# Homo sapiens Receptor expression-enhancing protein 2 (REEP2) [Q9BRK0]

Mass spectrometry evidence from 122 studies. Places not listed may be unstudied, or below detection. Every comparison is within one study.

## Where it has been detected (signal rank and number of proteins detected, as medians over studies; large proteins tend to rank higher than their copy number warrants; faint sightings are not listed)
LGG275 astrocytoma cells: no. 720 of 5300 (1 study)
temporal lobe: no. 1000 of 3800 (1 study)
iPSC-derived neurons: no. 1600 of 6800 (4 studies, 980 to 1800)
prefrontal cortex: no. 1900 of 8500 (1 study)
cerebral cortex: no. 2000 of 6200 (2 studies, 1900 to 2000)
entorhinal cortex: no. 1800 of 4800 (1 study)
iPSC-derived midbrain dopaminergic neurons: no. 2200 of 6800 (2 studies)
CA1 region of hippocampus: no. 2000 of 5300 (1 study)
substantia nigra: no. 2000 of 5000 (2 studies, 1200 to 2800)
hippocampal graft (Homo sapiens with Mus musculus): no. 2600 of 7600 (1 study)
heart left ventricle: no. 2200 of 5500 (1 study)
brain: no. 2100 of 4900 (4 studies, 670 to 3100)
TT cells: no. 2700 of 8100 (1 study)
frontal cortex: no. 2000 of 4100 (3 studies, 1800 to 2200)
perirhinal cortex: no. 2200 of 4900 (1 study)
brainstem: no. 2000 of 4000 (1 study)
temporal cortex: no. 2200 of 4800 (2 studies, 2000 to 2400)
white matter: no. 2400 of 5200 (2 studies, 1800 to 3000)
cerebellum: no. 2100 of 3700 (2 studies, 2000 to 2200)
iPSC-derived neural cells: no. 3200 of 8300 (1 study)
hippocampus: no. 2300 of 4200 (3 studies, 2100 to 2800)
premotor cortex: no. 2200 of 3700 (1 study)
midbrain organoids: no. 2900 of 6300 (1 study)
sensorimotor cortex: no. 2100 of 3200 (1 study)
MAST109 cells: no. 3500 of 8700 (1 study)
pluripotent stem cell-derived neurons: no. 2400 of 4100 (1 study)
middle temporal gyrus: no. 2200 of 3200 (1 study)
Mast97 cells: no. 3600 of 8700 (1 study)
iPSC-derived cortical neurons: no. 2900 of 5500 (2 studies, 1900 to 4000)
cortical organoids: no. 3000 of 4900 (3 studies, 2000 to 4000)
HEK293T cells: no. 3400 of 6400 (7 studies, 2500 to 5100)
RKO cells: no. 3700 of 7300 (1 study)
KCNR cells: no. 4100 of 8700 (1 study)
iPSC-derived astrocytes: no. 3600 of 6800 (3 studies)
induced neurons: no. 3800 of 7600 (3 studies, 3500 to 4500)
induced pluripotent stem cells: no. 4000 of 8000 (1 study)
MRC-5 cells: no. 3500 of 5900 (1 study)
dentate gyrus: no. 3400 of 4900 (1 study)
neurons: no. 3700 of 5800 (1 study)
HAP1 cells: no. 4200 of 7100 (3 studies, 3900 to 4400)
SH-SY5Y cells: no. 4600 of 8600 (6 studies, 4100 to 6200)
COR-L24 cells: no. 4600 of 8500 (1 study)
MRC-5 cells (Homo sapiens with Simian adenovirus Y25 with Severe acute respiratory syndrome coronavirus 2): no. 3800 of 5900 (1 study)
Flp-In T-REx 293 cells: no. 4600 of 8300 (1 study)
iPSC-derived neuronal cells: no. 4500 of 7600 (1 study)
T-REx-293 cells: no. 4900 of 8900 (1 study)
QBI-293 cells: no. 4400 of 7000 (1 study)
cerebral organoids: no. 4600 of 7700 (2 studies, 3900 to 5300)
NB1 cells: no. 4900 of 8300 (2 studies, 3600 to 6100)
glioblastoma: no. 5100 of 8300 (2 studies, 3500 to 6700)
iPSC-derived dopaminergic neurons: no. 5300 of 8800 (1 study)
HEK293 cells: no. 4800 of 7300 (11 studies, middle half 3600 to 5100)
GSC456 glioblastoma stem cells: no. 4800 of 7000 (1 study)
kidney tubular epithelial cells: no. 5600 of 9200 (1 study)
neural stem cells: no. 5700 of 8400 (2 studies, 4700 to 6600)
1321N1 cells: no. 6700 of 11000 (1 study)

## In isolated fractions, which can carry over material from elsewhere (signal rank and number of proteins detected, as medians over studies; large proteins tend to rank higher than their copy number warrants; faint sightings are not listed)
cerebral cortex, sarkosyl-insoluble fraction: no. 410 of 1800 (1 study)
HEK293T cells, REEP5-positive ER membrane vesicles: no. 690 of 3700 (1 study)
angular gyrus, sarkosyl-insoluble fraction: no. 1200 of 7500 (1 study)
neuroblastoma xenograft, plasma membrane: no. 920 of 3300 (1 study)
NB-EBC1 cells, plasma membrane: no. 1300 of 5000 (1 study)
cerebral cortex, synaptoneurosomes: no. 1500 of 5400 (1 study)
NGP cells, plasma membrane: no. 1600 of 5500 (1 study)
HEK293 cells, mitochondria: no. 2000 of 7000 (2 studies, 1900 to 2000)

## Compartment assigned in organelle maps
nuclear outer membrane-endoplasmic reticulum membrane network: HEK293 cells
endoplasmic reticulum: iNeurons

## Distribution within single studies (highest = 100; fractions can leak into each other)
NALM-16 cells 100, CCRF-HSB-2 cells 48, A3 cells 44, KARPAS-45 cells 42, down to Kasumi-10 cells 11
TT cells 100, COR-L24 cells 32, KYSE-270 cells 1
fractions of HEK293T cells: REEP5-positive ER membrane vesicles 100, microsomes 12, whole 8
fractions of HEK293T cells: SEC61b-positive ER membrane vesicles 100, microsomes 18, whole 8

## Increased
riboflavin-deficient vs 1 µM riboflavin medium, 144 h [human A375 melanoma cells]: 1.6x (n=5)
day 70 vs day 0 of differentiation [human cerebral organoids derived from stem cells]: 1.4x (n=4)
day 120 vs day 0 of differentiation [human cerebral organoids derived from stem cells]: 1.4x (n=4)
14 days of differentiation (PBS) vs undifferentiated [human neural stem cells differentiated in culture for 14 days vs human neural stem cells in culture]: 2x (n=3)
YRDC knockdown vs control knockdown, both in high threonine medium [human GSC456 glioblastoma stem cells]: 1.5x (n=4)
hydrogen peroxide (2 h, lysed 24 h later) vs untreated [proliferative early-passage human IMR90 lung fibroblasts]: 1.7x (n=3)
replicative senescence vs proliferative cells [human IMR90 lung fibroblasts]: 1.5x (n=4)
Ngn2-induced neurons (18 days) vs hiPSCs [human hiPSC-derived Ngn2-induced neurons vs human hiPSCs]: 47x (n=2)
day 6 vs day 0 of neuronal differentiation [H9 human embryonic stem cells differentiating into induced neurons by NGN2 induction]: 1.6x (n=2)
day 8 vs day 0 of neuronal differentiation [H9 human embryonic stem cells differentiating into induced neurons by NGN2 induction]: 3x (n=2)
day 10 vs day 0 of neuronal differentiation [H9 human embryonic stem cells differentiating into induced neurons by NGN2 induction]: 3.9x (n=2)
day 12 vs day 0 of neuronal differentiation [H9 human embryonic stem cells differentiating into induced neurons by NGN2 induction]: 4.2x (n=2)
ATG12 knockout vs wild type [day-12 induced neurons derived from human H9 embryonic stem cells]: 1.3x (n=3)
FAM134C-GFP rescue vs double knockout without rescue [human H9 embryonic stem cell-derived induced neurons at day 12 of differentiation]: 1.5x (n=3)
ATG12 knockout vs wild type [human H9 embryonic stem cell-derived induced neurons at day 20 of differentiation]: 1.6x (n=4)
day 7 of neuronal induction vs undifferentiated iPSCs [human iPSC-derived cells carrying doxycycline-inducible NGN2, cultured feeder-free]: 13x (n=3)
day 14 of neuronal induction vs undifferentiated iPSCs [human iPSC-derived cells carrying doxycycline-inducible NGN2, cultured feeder-free]: 15x (n=3)
day 7 of differentiation vs day 0 iPSCs [human Ff-I01 iPSCs differentiated into hepatocyte-like cells in 2D culture]: 2.1x (n=3)
day 9 of differentiation vs day 0 iPSCs [human Ff-I01 iPSCs differentiated into hepatocyte-like cells in 2D culture]: 1.8x (n=3)
day 15 of differentiation vs day 0, wild type [human LUHMES cells differentiated towards neurons in culture]: quantified only in WT day 15 (n=3)
rosiglitazone vs DMSO (8 days) [in vitro differentiated human SGBS adipocytes]: 2.4x (n=3)
differentiated vs undifferentiated, wild type [human SH-SY5Y neuroblastoma cells]: 4x (n=3)
temozolomide for 3 days vs untreated [human U251 glioblastoma cells under continuous temozolomide treatment]: 1.6x (n=5)
aging vs control [human WI-38 fibroblast cells]: 1.8x

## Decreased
LPS (24 h) vs untreated [differentiated polarized monolayers of human ARPE-19 cells]: 1.4x (n=3)
HIV-1 and SARS-CoV-2 co-infection vs mock [primary human brain astrocytes cultured from healthy cortical tissue]: 1.7x (n=3)
everolimus vs DMSO [CT5-3hTERT cancer-associated fibroblast spheroids]: 4.7x (n=3)
L444P GCase overexpression vs empty vector [human Flp-In T-REx HEK293 cells inducibly expressing V5-FLAG-tagged GCase or empty vector]: 1.3x (n=2)
doxycycline-induced SPG7 E409Q vs uninduced (DMSO) [human HEK cells with inducible His-tagged SPG7]: 1.7x (n=5)
chronic heat stress 39 °C for 1 day vs 37 °C, wild type [human HEK293T cells]: 1.5x (n=3)
narciclasine (24 h) vs DMSO [human HMC3 microglial cells]: 1.7x (n=3)
Torin2 (24 h) vs DMSO [human HMC3 microglial cells]: 2.8x (n=3)
day 1 vs day 0 of neuronal differentiation [H9 human embryonic stem cells differentiating into induced neurons by NGN2 induction]: 1.5x (n=2)
day 2 vs day 0 of neuronal differentiation [H9 human embryonic stem cells differentiating into induced neurons by NGN2 induction]: 1.4x (n=2)
penta ER-phagy receptor knockout vs wild type [human H9 embryonic stem cell-derived induced neurons at day 20 of differentiation]: 1.3x (n=4)
day 13 of differentiation vs day 0 iPSCs [human Ff-I01 iPSCs differentiated into hepatocyte-like cells in 2D culture]: 2x (n=3)
day 21 of differentiation vs day 0 iPSCs [human Ff-I01 iPSCs differentiated into hepatocyte-like cells in 2D culture]: 2.3x (n=3)
fragile X syndrome vs control [neurons differentiated from human pluripotent stem cells]: 1.6x (n=4)
SW620 vs SW480 cells [human SW620 colorectal adenocarcinoma cells vs human SW480 colorectal adenocarcinoma cells]: 2x (n=3)
temozolomide for 21 days vs untreated [human U251 glioblastoma cells under continuous temozolomide treatment]: 1.8x (n=5)

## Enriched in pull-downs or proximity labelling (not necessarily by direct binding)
GFP-NRBP1 pull-down vs wild-type cells (no GFP), untreated [anti-GFP pull-downs from human HEK293 cells]: 2.5x (n=5, technical repeats)
GFP-NRBP1 pull-down vs wild-type cells (no GFP), both treated with 0.5 M sorbitol for 30 min [anti-GFP pull-downs from human HEK293 cells]: 2.1x (n=5, technical repeats)
ARL6IP1-FAM134B heterodimer (V1-ARL6IP1/V2-FAM134B) pull-down vs Venus control [GFP-Trap pull-downs from human HEK293T cells transiently expressing split-Venus constructs]: quantified only in Heterodimer (n=3)
FAM134B BiCAP pull-down vs control vector pull-down [anti-GFP BiCAP pull-downs from human HEK293T cells co-expressing V1 and V2 constructs]: quantified only in FAM134B (n=3)
FAM134B BiCAP pull-down vs control vector pull-down, both with Torin 1 [anti-GFP BiCAP pull-downs from human HEK293T cells co-expressing V1 and V2 constructs]: quantified only in FAM134B Torin (n=3)
GPER1-APEX2 proximity labelling vs APEX2-NES control [streptavidin pull-downs of biotinylated proteins from human HEK293T cells transiently expressing APEX2 fusion proteins]: 3.7x (n=3)
GPER1-APEX2 with estradiol vs APEX2-NES control [streptavidin pull-downs of biotinylated proteins from human HEK293T cells transiently expressing APEX2 fusion proteins]: 3.7x (n=3)
NS4A BioID vs negative control [BioID proximity-labelled proteins from human T-REx HEK293 cells]: 7.4x (n=4)
GFP-FAM134B pull-down vs GFP alone [anti-GFP pull-downs from human U2OS cells]: 27x (n=3)

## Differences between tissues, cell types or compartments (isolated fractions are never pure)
isolated cerebral vessels vs bulk cortical tissue [cortical brain tissue of healthy adult humans]: 2.2x lower (n=4)
microsomes vs cell lysate [human HEK293T cells expressing cleavable epitope-tagged REEP5]: 1.5x higher (n=3)
CD44-negative GLAST-negative oligodendrocyte-like cells vs CD44-positive GLAST-positive astrocyte-like cells [sorted cells of the IDH1-mutant astrocytoma-derived line LGG275 after growth factor withdrawal]: 2.8x lower (n=3)

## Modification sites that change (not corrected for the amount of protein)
S150 phosphorylation (Q9BRK0): 10% serum (10 min) vs untreated [human cardiac myocytes (HCM) in culture]: 2.4x lower (n=4)
S251 phosphorylation (Q9BRK0): vvDD-IL2 vaccinia virus infection vs mock [human PANC-1 pancreatic carcinoma cells]: 1.3x higher (n=4)